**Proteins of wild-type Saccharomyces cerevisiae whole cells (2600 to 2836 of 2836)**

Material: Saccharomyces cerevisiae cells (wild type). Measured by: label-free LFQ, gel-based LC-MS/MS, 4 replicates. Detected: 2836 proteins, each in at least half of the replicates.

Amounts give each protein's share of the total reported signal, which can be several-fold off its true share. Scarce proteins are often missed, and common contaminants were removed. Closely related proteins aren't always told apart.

Cullin-3 (CUL3) [P53202]: 5.4 ppm, detected in 3 of 4; Dehydrodolichyl diphosphate synthase complex subunit RER2 (RER2) [P35196]: 5.4 ppm; SWR1-complex protein 4 (SWC4) [P53201]: 5.3 ppm; CCR4-associated factor 4 (CAF4) [P36130]: 5.3 ppm, detected in 3 of 4; Large ribosomal subunit protein bL9m (MRPL50) [P53724]: 5.3 ppm; 4-hydroxybenzoate polyprenyltransferase, mitochondrial (COQ2) [P32378]: 5.3 ppm, detected in 2 of 4; Ras-like protein 1 (RAS1) [P01119]: 5.3 ppm; Regulator of rDNA transcription protein 14 (RRT14) [P40470]: 5.3 ppm; Mediator of RNA polymerase II transcription subunit 10 (NUT2) [Q06213]: 5.3 ppm, detected in 3 of 4; Serine/threonine-protein kinase KIN4 (KIN4) [Q01919]: 5.2 ppm; Glutamate--tRNA ligase, mitochondrial (MSE1) [P48525]: 5.2 ppm; Ubiquitin-like-specific protease 1 (ULP1) [Q02724]: 5.2 ppm; Autophagy-related protein 13 (ATG13) [Q06628]: 5.2 ppm, detected in 3 of 4; Chromatin modification-related protein EAF1 (EAF1) [Q06337]: 5.1 ppm, detected in 3 of 4; Ubiquitin-like modifier-activating enzyme ATG7 (ATG7) [P38862]: 5.1 ppm; Nuclear control of ATPase protein 2 (NCA2) [Q12374]: 5.1 ppm; Ribosome-releasing factor 2, mitochondrial (MEF2) [P39677]: 5.1 ppm, detected in 3 of 4; Mitochondrial 2-oxodicarboxylate carrier 2 (ODC2) [Q99297]: 5.1 ppm, detected in 2 of 4; Target of rapamycin complex 1 subunit TCO89 (TCO89) [Q08921]: 5.1 ppm, detected in 2 of 4; Serine/threonine-protein kinase CLA4 (CLA4) [P48562]: 5.1 ppm, detected in 2 of 4; Choline-phosphate cytidylyltransferase (PCT1) [P13259]: 5 ppm, detected in 3 of 4; NPC intracellular sterol transporter 1-related protein 1 (NCR1) [Q12200]: 5 ppm, detected in 3 of 4; Condensin complex subunit 3 (YCG1) [Q06680]: 5 ppm; Glycogen debranching enzyme (GDB1) [Q06625]: 5 ppm, detected in 3 of 4; Sorting nexin-41 (SNX41) [Q04053]: 5 ppm, detected in 3 of 4; Uncharacterized protein YER152C (YER152C) [P10356]: 4.9 ppm, detected in 2 of 4.
SAGA complex subunit SGF73 (SGF73) [P53165]: 4.9 ppm; Cystathionine beta-lyase (STR3) [P53101]: 4.9 ppm, detected in 3 of 4; Kinesin-like protein KIP3 (KIP3) [P53086]: 4.9 ppm; Protein YSC84 (YSC84) [P32793]: 4.9 ppm, detected in 3 of 4; Transcription factor VHR1 (VHR1) [P40522]: 4.9 ppm, detected in 3 of 4; Protein SQS1 (SQS1) [P53866]: 4.9 ppm; Pre-mRNA-processing protein PRP40 (PRP40) [P33203]: 4.8 ppm, detected in 3 of 4; Signal peptidase complex catalytic subunit SEC11 (SEC11) [P15367]: 4.8 ppm; Proteasome chaperone 4 (POC4) [Q12245]: 4.8 ppm; Isoleucine--tRNA ligase, mitochondrial (ISM1) [P48526]: 4.8 ppm, detected in 3 of 4; LSM complex subunit LSM5 (LSM5) [P40089]: 4.8 ppm, detected in 2 of 4; Small ribosomal subunit protein uS14m (MRP2) [P10663]: 4.7 ppm, detected in 3 of 4; ATP synthase subunit delta, mitochondrial (ATP16) [Q12165]: 4.7 ppm, detected in 2 of 4; 23 kDa U4/U6.U5 small nuclear ribonucleoprotein component (SNU23) [Q12368]: 4.7 ppm; GTPase-GDP dissociation stimulator BEM4 (BEM4) [P39011]: 4.6 ppm; U1 small nuclear ribonucleoprotein component SNU71 (SNU71) [P53207]: 4.6 ppm; Protein PBN1 (PBN1) [P25580]: 4.6 ppm; Calcium channel YVC1 (YVC1) [Q12324]: 4.6 ppm, detected in 3 of 4; Uncharacterized protein YGR127W (YGR127W) [P53275]: 4.6 ppm, detected in 3 of 4; DASH complex subunit SPC19 (SPC19) [Q03954]: 4.6 ppm; Triacylglycerol lipase 3 (TGL3) [P40308]: 4.6 ppm, detected in 3 of 4; Triacylglycerol lipase 5 (TGL5) [Q12043]: 4.5 ppm, detected in 3 of 4; Thiamine transporter (THI7) [Q05998]: 4.5 ppm, detected in 3 of 4; Mitochondrial inner membrane i-AAA protease supercomplex subunit MGR3 (MGR3) [Q04472]: 4.5 ppm, detected in 3 of 4; Mediator of RNA polymerase II transcription subunit 4 (MED4) [Q12343]: 4.5 ppm; Putative uridine kinase DAS2 (DAS2) [Q12084]: 4.5 ppm, detected in 2 of 4.
Sphingoid long chain base kinase 5 (LCB5) [Q06147]: 4.5 ppm, detected in 3 of 4; Uridine permease (FUI1) [P38196]: 4.4 ppm, detected in 3 of 4; Signal recognition particle receptor subunit beta (SRP102) [P36057]: 4.4 ppm, detected in 2 of 4; Increased recombination centers protein 21 (IRC21) [Q04772]: 4.4 ppm, detected in 2 of 4; tRNA dimethylallyltransferase (MOD5) [P07884]: 4.4 ppm, detected in 3 of 4; Protein BNI4 (BNI4) [P53858]: 4.4 ppm; Triacylglycerol lipase 4 (TGL4) [P36165]: 4.4 ppm; Trafficking protein particle complex subunit 33 (TRS33) [Q99394]: 4.4 ppm, detected in 2 of 4; Probable family 17 glucosidase SCW10 (SCW10) [Q04951]: 4.4 ppm, detected in 2 of 4; Serine/threonine-protein kinase TOR2 (TOR2) [P32600]: 4.4 ppm, detected in 3 of 4; ERAD-associated E3 ubiquitin-protein ligase ASI1 (ASI1) [P54074]: 4.3 ppm, detected in 3 of 4; Inhibitory regulator protein BUD2/CLA2 (BUD2) [P33314]: 4.3 ppm, detected in 3 of 4; dTTP/UTP pyrophosphatase (YOR111W) [Q99210]: 4.3 ppm, detected in 2 of 4; SWI/SNF chromatin-remodeling complex subunit SNF5 (SNF5) [P18480]: 4.2 ppm; Protein interacting with Hsp90 1 (PIH1) [P38768]: 4.2 ppm, detected in 2 of 4; Probable serine/threonine-protein kinase KCC4 (KCC4) [P25389]: 4.2 ppm, detected in 3 of 4; DUB-associated factor 1 (DUF1) [Q99247]: 4.2 ppm, detected in 2 of 4; RNA-binding suppressor of PAS kinase protein 1 (RBS1) [Q05672]: 4.2 ppm, detected in 2 of 4; Repressor of RNA polymerase III transcription MAF1 (MAF1) [P41910]: 4.1 ppm, detected in 3 of 4; Transcription factor tau 138 kDa subunit (TFC3) [P34111]: 4.1 ppm, detected in 3 of 4; Large ribosomal subunit protein mL49 (IMG2) [P25642]: 4.1 ppm, detected in 2 of 4; Bis(5'-adenosyl)-triphosphatase (HNT2) [P49775]: 4 ppm, detected in 2 of 4; Type 2A phosphatase activator TIP41 (TIP41) [Q12199]: 4 ppm, detected in 3 of 4; Outer spore wall protein 7 (OSW7) [P43611]: 4 ppm, detected in 2 of 4; Syntaxin UFE1 (UFE1) [P41834]: 4 ppm, detected in 3 of 4; Regulatory protein SIR4 (SIR4) [P11978]: 4 ppm, detected in 3 of 4.
Cold tolerance protein 1 (CTO1) [P25616]: 4 ppm, detected in 3 of 4; Small ribosomal subunit protein bS18m (RSM18) [P40033]: 3.9 ppm, detected in 3 of 4; Transcriptional activator of sulfur metabolism MET4 (MET4) [P32389]: 3.9 ppm; Monopolin complex subunit CSM1 (CSM1) [P25651]: 3.9 ppm, detected in 2 of 4; DASH complex subunit SPC34 (SPC34) [P36131]: 3.9 ppm, detected in 3 of 4; DNA damage-binding protein CMR1 (CMR1) [Q12510]: 3.9 ppm, detected in 3 of 4; Inactive deaminase YJL070C (YJL070C) [P40361]: 3.9 ppm; Mannosyl phosphorylinositol ceramide synthase regulatory protein CSG2 (CSG2) [P35206]: 3.9 ppm, detected in 3 of 4; Ubiquitin carboxyl-terminal hydrolase 13 (UBP13) [P38187]: 3.8 ppm, detected in 3 of 4; mRNA-binding protein PUF2 (PUF2) [Q12221]: 3.8 ppm; DNA replication complex GINS protein PSF2 (PSF2) [P40359]: 3.8 ppm, detected in 2 of 4; Large ribosomal subunit protein bL19m (IMG1) [P25626]: 3.8 ppm, detected in 2 of 4; Protein COS1 (COS1/COS8/COS5/…) [P53822]: 3.8 ppm, detected in 3 of 4; Ergosterol biosynthetic protein 28 (ERG28) [P40030]: 3.8 ppm, detected in 2 of 4; Pre-mRNA-splicing factor RDS3 (RDS3) [Q06835]: 3.7 ppm, detected in 2 of 4; Peroxisomal ATPase PEX6 (PEX6) [P33760]: 3.7 ppm, detected in 3 of 4; Magnesium transporter ALR1 (ALR1) [Q08269]: 3.7 ppm, detected in 2 of 4; Flap endonuclease 1 (RAD27) [P26793]: 3.7 ppm, detected in 3 of 4; Transcription factor tau 131 kDa subunit (TFC4) [P33339]: 3.7 ppm, detected in 3 of 4; Hydroxymethylpyrimidine/phosphomethylpyrimidine kinase THI20 (THI20) [Q08224]: 3.7 ppm, detected in 2 of 4; Trafficking protein particle complex subunit 31 (TRS31) [Q03337]: 3.6 ppm, detected in 2 of 4; Protein YIP5 (YIP5) [P53108]: 3.6 ppm, detected in 2 of 4; CTP-dependent diacylglycerol kinase 1 (DGK1) [Q12382]: 3.6 ppm; Nicotinamide mononucleotide adenylyltransferase (POF1) [P25576]: 3.6 ppm, detected in 2 of 4; RNA-binding protein RMD9-like, mitochondrial (YBR238C) [P38330]: 3.6 ppm, detected in 3 of 4; eRF1 methyltransferase catalytic subunit MTQ2 (MTQ2) [Q03920]: 3.6 ppm, detected in 3 of 4.
RQC trigger complex subunit CUE3 (CUE3) [P53137]: 3.6 ppm, detected in 3 of 4; Ergosterol biosynthesis protein 29 (ERG29) [P40207]: 3.5 ppm, detected in 2 of 4; Negative cofactor 2 complex subunit beta (NCB2) [Q92317]: 3.5 ppm, detected in 2 of 4; Cystathionine gamma-synthase (STR2) [P47164]: 3.5 ppm, detected in 2 of 4; Uncharacterized protein YLR407W (YLR407W) [Q06070]: 3.5 ppm, detected in 3 of 4; Cytochrome oxidase assembly protein SHY1 (SHY1) [P53266]: 3.5 ppm; Transcription factor PDR1 (PDR1) [P12383]: 3.5 ppm; Uncharacterized protein TRE1 (TRE1) [Q08919]: 3.4 ppm, detected in 2 of 4; Mediator of RNA polymerase II transcription subunit 11 (MED11) [Q99278]: 3.4 ppm, detected in 2 of 4; Rho-type GTPase-activating protein 2 (RGA2) [Q06407]: 3.4 ppm; Lipoyl synthase, mitochondrial (LIP5) [P32875]: 3.4 ppm, detected in 2 of 4; Restriction of telomere capping protein 5 (RTC5) [Q12108]: 3.3 ppm, detected in 2 of 4; ISWI one complex protein 4 (IOC4) [Q04213]: 3.3 ppm, detected in 3 of 4; Inhibitory regulator protein IRA1 (IRA1) [P18963]: 3.3 ppm, detected in 2 of 4; Y' element ATP-dependent helicase protein 1 copy 2 (YRF1-2/YRF1-6/YRF1-4/…) [P40105]: 3.3 ppm, detected in 3 of 4; E3 ubiquitin-protein ligase MAG2 (MAG2) [Q06436]: 3.3 ppm, detected in 3 of 4; Citrate synthase, peroxisomal (CIT2) [P08679]: 3.2 ppm, detected in 2 of 4; Phosphatidylinositol 4,5-bisphosphate-binding protein SLM1 (SLM1) [P40485]: 3.2 ppm, detected in 2 of 4; Manganese resistance protein MNR2 (MNR2) [P35724]: 3.1 ppm, detected in 2 of 4; Peroxisome assembly protein 22 (PEX22) [P39718]: 3.1 ppm, detected in 3 of 4; DNA primase large subunit (PRI2) [P20457]: 3.1 ppm; Pre-mRNA-splicing factor CWC15 (CWC15) [Q03772]: 3.1 ppm, detected in 2 of 4; Oxidant-induced cell-cycle arrest protein 5 (OCA5) [P38738]: 3 ppm, detected in 2 of 4; DNA polymerase delta subunit 3 (POL32) [P47110]: 3 ppm; Protein FYV8 (FYV8) [P46949]: 3 ppm, detected in 3 of 4; PHO85 cyclin-6 (PCL6) [P40038]: 2.9 ppm, detected in 2 of 4.
Protein IMPACT homolog (YIH1) [P25637]: 2.9 ppm, detected in 2 of 4; Serine/threonine-protein kinase PSK2 (PSK2) [Q08217]: 2.9 ppm, detected in 2 of 4; LSM complex subunit LSM6 (LSM6) [Q06406]: 2.9 ppm, detected in 2 of 4; Exosome complex component MTR3 (MTR3) [P48240]: 2.9 ppm, detected in 2 of 4; U4/U6 small nuclear ribonucleoprotein PRP3 (PRP3) [Q03338]: 2.9 ppm; SAGA complex subunit NGG1 (NGG1) [P32494]: 2.8 ppm, detected in 2 of 4; Actin-like protein ARP6 (ARP6) [Q12509]: 2.8 ppm, detected in 2 of 4; Protein IVY1 (IVY1) [Q04934]: 2.8 ppm, detected in 2 of 4; Ubiquitin thioesterase OTU1 (OTU1) [P43558]: 2.7 ppm, detected in 2 of 4; Pre-mRNA-splicing factor PRP21 (PRP21) [P32524]: 2.7 ppm, detected in 2 of 4; Transaldolase NQM1 (NQM1) [P53228]: 2.7 ppm, detected in 2 of 4; J protein JJJ1 (JJJ1) [P53863]: 2.7 ppm, detected in 2 of 4; SVP1-like protein 2 (HSV2) [P50079]: 2.7 ppm, detected in 2 of 4; Protein MGA2 (MGA2/SPT23) [P40578]: 2.7 ppm, detected in 2 of 4; HMG2-induced ER-remodeling protein 1 (HER1) [Q12276]: 2.7 ppm, detected in 3 of 4; Syntaxin-8 (SYN8) [P31377]: 2.7 ppm, detected in 2 of 4; Diadenosine 5',5'''-P1,P4-tetraphosphate phosphorylase 2 (APA2) [P22108]: 2.6 ppm, detected in 2 of 4; Serine--tRNA ligase, mitochondrial (DIA4) [P38705]: 2.6 ppm, detected in 2 of 4; Peptide transporter PTR2 (PTR2) [P32901]: 2.6 ppm, detected in 3 of 4; 5-demethoxyubiquinone hydroxylase, mitochondrial (CAT5) [P41735]: 2.6 ppm, detected in 2 of 4; Putative methyltransferase YMR310C (YMR310C) [Q04867]: 2.6 ppm, detected in 2 of 4; Vacuolar protein sorting-associated protein 28 (VPS28) [Q02767]: 2.6 ppm, detected in 3 of 4; Serine/threonine-protein kinase RIM15 (RIM15) [P43565]: 2.6 ppm, detected in 3 of 4; Chitin synthase regulator SKT5 (SKT5) [P34226]: 2.6 ppm, detected in 2 of 4; Methionine--tRNA ligase, mitochondrial (MSM1) [P22438]: 2.5 ppm, detected in 2 of 4; Cytochrome c lysine N-methyltransferase 1 (CTM1) [P38818]: 2.5 ppm, detected in 2 of 4.
Transcription initiation factor TFIID subunit 2 (TAF2) [P23255]: 2.5 ppm, detected in 2 of 4; Regulatory protein ADR1 (ADR1) [P07248]: 2.5 ppm, detected in 2 of 4; Probable GTPase-activating protein GYL1 (GYL1) [Q04322]: 2.5 ppm, detected in 2 of 4; RNA polymerase II-associated protein RBA50 (RBA50) [Q04418]: 2.5 ppm, detected in 2 of 4; Protein ZDS1 (ZDS1) [P50111]: 2.5 ppm, detected in 3 of 4; ATP-dependent RNA helicase MRH4, mitochondrial (MRH4) [P53166]: 2.5 ppm, detected in 2 of 4; Homoserine O-acetyltransferase (MET2) [P08465]: 2.5 ppm, detected in 3 of 4; Uncharacterized protein YMR295C (YMR295C) [Q03559]: 2.4 ppm, detected in 2 of 4; Serine/threonine-protein kinase KIC1 (KIC1) [P38692]: 2.4 ppm, detected in 2 of 4; Uncharacterized protein YBR085C-A (YBR085C-A) [O43137]: 2.4 ppm, detected in 2 of 4; Kinetochore protein SPC24 (SPC24) [Q04477]: 2.4 ppm, detected in 2 of 4; Probable ATP-dependent RNA helicase DHR2 (DHR2) [P36009]: 2.4 ppm, detected in 2 of 4; Mediator of RNA polymerase II transcription subunit 18 (SRB5) [P32585]: 2.4 ppm, detected in 2 of 4; DNA repair protein RAD7 (RAD7) [P06779]: 2.4 ppm, detected in 2 of 4; Mitochondrial transcription factor 1 (MTF1) [P14908]: 2.3 ppm, detected in 2 of 4; Mannosyltransferase KTR6 (KTR6) [P54070]: 2.3 ppm, detected in 2 of 4; Tricarboxylate transport protein (CTP1) [P38152]: 2.3 ppm, detected in 2 of 4; Putative cyclin-dependent kinase inhibitor SPL2 (SPL2) [P38839]: 2.3 ppm, detected in 2 of 4; Oligomycin resistance ATP-dependent permease YOR1 (YOR1) [P53049]: 2.3 ppm, detected in 2 of 4; Mitochondrial chaperone TCM62 (TCM62) [P38228]: 2.3 ppm, detected in 2 of 4; Cytochrome c oxidase assembly factor 6 (COA6) [Q3E846]: 2.2 ppm, detected in 3 of 4; Cell wall mannoprotein PST1 (PST1) [Q12355]: 2.2 ppm, detected in 2 of 4; Protein MUK1 (MUK1) [Q02866]: 2.2 ppm, detected in 2 of 4; GTPase-activating protein SAC7 (SAC7) [P17121]: 2.2 ppm, detected in 2 of 4; Nonsense-mediated mRNA decay factor EBS1 (EBS1) [Q03466]: 2.2 ppm, detected in 2 of 4; Uncharacterized protein YBR225W (YBR225W) [P38321]: 2.2 ppm, detected in 3 of 4.
Pre-mRNA-processing protein 45 (PRP45) [P28004]: 2.2 ppm, detected in 2 of 4; Altered inheritance of mitochondria protein 3 (AIM3) [P38266]: 2.2 ppm, detected in 2 of 4; DNA repair and recombination protein RAD52 (RAD52) [P06778]: 2.1 ppm, detected in 2 of 4; Protein PXR1 (PXR1) [P53335]: 2.1 ppm, detected in 2 of 4; Altered inheritance of mitochondria protein 4 (AIM4) [P38305]: 2.1 ppm, detected in 2 of 4; tRNA 2'-phosphotransferase (TPT1) [Q12272]: 2.1 ppm, detected in 2 of 4; S-adenosylmethionine permease SAM3 (SAM3) [Q08986]: 2.1 ppm, detected in 2 of 4; Chitin synthase 2 (CHS2) [P14180]: 2.1 ppm, detected in 2 of 4; mRNA transport factor GFD1 (GFD1) [Q04839]: 2.1 ppm, detected in 2 of 4; Cytochrome c1, heme protein, mitochondrial (CYT1) [P07143]: 2.1 ppm, detected in 2 of 4; Cullin-8 (RTT101) [P47050]: 2 ppm, detected in 2 of 4; Phosphatase DCR2 (DCR2) [Q05924]: 2 ppm, detected in 2 of 4; mRNA 3'-end-processing protein RNA15 (RNA15) [P25299]: 2 ppm, detected in 2 of 4; Mitochondrial import protein 2 (MIM2) [Q3E798]: 2 ppm; Spindle pole body component SPC98 (SPC98) [P53540]: 2 ppm, detected in 2 of 4; Asparagine--tRNA ligase, mitochondrial (SLM5) [P25345]: 2 ppm, detected in 2 of 4; Ubiquinone biosynthesis O-methyltransferase, mitochondrial (COQ3) [P27680]: 2 ppm, detected in 2 of 4; ATP-dependent RNA helicase FAL1 (FAL1) [Q12099]: 1.9 ppm; UBX domain-containing protein 5 (UBX5) [Q06682]: 1.9 ppm, detected in 2 of 4; Cell morphogenesis protein PAG1 (TAO3) [P40468]: 1.9 ppm, detected in 2 of 4; Mitochondrial protein import protein ZIM17 (ZIM17) [P42844]: 1.9 ppm, detected in 2 of 4; Maintenance of mitochondrial morphology protein 1 (MMM1) [P41800]: 1.8 ppm, detected in 2 of 4; Serine/threonine-protein kinase KIN2 (KIN2) [P13186]: 1.8 ppm, detected in 2 of 4; Anion/proton exchange transporter GEF1 (GEF1) [P37020]: 1.8 ppm, detected in 2 of 4; Cell wall mannoprotein HSP150 (HSP150) [P32478]: 1.8 ppm, detected in 2 of 4; Cop9 signalosome-interactor 1 (CSI1) [Q04368]: 1.7 ppm, detected in 2 of 4.
Protein PAL1 (PAL1) [Q05518]: 1.7 ppm, detected in 2 of 4; Uncharacterized protein YEL043W (YEL043W) [P32618]: 1.7 ppm, detected in 2 of 4; Condensin complex subunit 2 (BRN1) [P38170]: 1.7 ppm, detected in 2 of 4; Cytosolic Fe-S cluster assembly factor CFD1 (CFD1) [P40558]: 1.6 ppm, detected in 2 of 4; Protein ICE2 (ICE2) [P40499]: 1.6 ppm, detected in 2 of 4; Mediator of RNA polymerase II transcription subunit 1 (MED1) [Q12321]: 1.5 ppm, detected in 2 of 4; ADP-ribosylation factor-like protein 3 (ARL3) [Q02804]: 1.5 ppm, detected in 2 of 4; Silencing boundary-establishment protein FUB1 (FUB1) [P25659]: 1.5 ppm, detected in 2 of 4; Poly(A) ribonuclease POP2 (POP2) [P39008]: 1.4 ppm, detected in 2 of 4; Vacuolar segregation protein 7 (VAC7) [P53950]: 1.4 ppm, detected in 2 of 4; Protein OCA4 (OCA4) [P25366]: 1.4 ppm, detected in 2 of 4; Protein JSN1 (JSN1) [P47135]: 1.4 ppm, detected in 2 of 4; Diacylglycerol O-acyltransferase 1 (DGA1) [Q08650]: 1.4 ppm, detected in 2 of 4; Protein MSO1 (MSO1) [P53604]: 1.3 ppm, detected in 2 of 4; Vacuolar morphogenesis protein 6 (VAM6) [Q07468]: 1.3 ppm, detected in 2 of 4; SVF1-like protein YDR222W (YDR222W) [Q04925]: 1.3 ppm, detected in 2 of 4; Pre-mRNA-splicing factor CWC2 (CWC2) [Q12046]: 1.2 ppm, detected in 2 of 4; Vacuolar protein sorting-associated protein 16 (VPS16) [Q03308]: 1.2 ppm, detected in 2 of 4; Telomere length regulation protein TEL2 (TEL2) [P53038]: 1.2 ppm, detected in 2 of 4; HDA1 complex subunit 3 (HDA3) [Q06623]: 1.2 ppm, detected in 2 of 4; Halotolerance protein 9 (HAL9) [Q12180]: 1.2 ppm, detected in 2 of 4; Chromatin modification-related protein EAF5 (EAF5) [P39995]: 1.1 ppm, detected in 3 of 4; RNA polymerase II nuclear localization protein IWR1 (IWR1) [Q07532]: 1.1 ppm, detected in 2 of 4; Cell division control protein 4 (CDC4) [P07834]: 1 ppm, detected in 2 of 4; ATPase expression protein 2, mitochondrial (AEP2) [P22136]: 1 ppm, detected in 2 of 4; Sister chromatid cohesion protein DCC1 (DCC1) [P25559]: 1 ppm, detected in 2 of 4.
Man(5)GlcNAc(2)-PP-dolichol translocation protein RFT1 (RFT1) [P38206]: 1 ppm, detected in 2 of 4; Uncharacterized WD repeat-containing protein YNL035C (YNL035C) [P53962]: 0.89 ppm, detected in 2 of 4; Uncharacterized membrane protein YNL320W (YNL320W) [P42840]: 0.63 ppm, detected in 2 of 4.